**Oryza sativa Microtubule-associated protein 70-3 (MAP70.3)**

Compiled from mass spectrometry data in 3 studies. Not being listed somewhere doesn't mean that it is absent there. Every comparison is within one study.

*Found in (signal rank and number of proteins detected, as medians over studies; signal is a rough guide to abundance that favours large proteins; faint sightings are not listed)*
  leaf  #3500 of 7500 (3 studies, 2000 to 3800)
  seed  #3600 of 6000 (1 study)

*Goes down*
  150 mM NaCl (12 h) vs untreated, in leaves of two-week-old hydroponically grown rice plants: 1.7x (n=3)